**Sus scrofa DDX42 (RNA helicase)**

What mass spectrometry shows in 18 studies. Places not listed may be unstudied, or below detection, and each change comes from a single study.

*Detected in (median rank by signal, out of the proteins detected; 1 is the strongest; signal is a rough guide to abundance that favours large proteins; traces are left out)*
- pituitary gland; rank 930 of 6400 (1 study)
- peripheral blood mononuclear cells; rank 830 of 2800 (1 study)
- granulosa cells; rank 1100 of 4300 (1 study)
- endometrium; rank 1200 of 5100 (1 study)
- pancreatic ductal organoids; rank 1700 of 8300 (1 study)
- IPEC-J2 cells (Sus scrofa with Salmonella enterica); rank 910 of 2100 (1 study)
- anterior pituitary cells; rank 1700 of 6400 (1 study)
- IPEC-J2 cells; rank 1000 of 2000 (1 study)
- cerebral cortex; rank 1600 of 4600 (1 study)
- ileum; rank 1400 of 3300 (1 study)
- pancreas; rank 2200 of 6500 (2 studies)
- oocytes; rank 1200 of 1700 (1 study)
- right ventricle; rank 2100 of 5000 (1 study)
- right atrium; rank 2100 of 5200 (1 study)
- left atrium; rank 2200 of 5200 (1 study)
- left ventricle; rank 2200 of 5000 (1 study)
- duodenum; rank 1900 of 3500 (1 study)
- jejunum; rank 1900 of 3500 (1 study)
- airway leukocytes; rank 1600 of 2400 (1 study)
- liver; rank 2500 of 5600 (1 study)
- lung; rank 2600 of 6100 (1 study)
- cecum; rank 2000 of 3500 (1 study)
- distal colon; rank 2000 of 3200 (1 study)
- lung; rank 2500 of 4600 (1 study)
- longissimus dorsi muscle; rank 2800 of 5100 (1 study)
- caudate nucleus; rank 3500 of 5100 (1 study)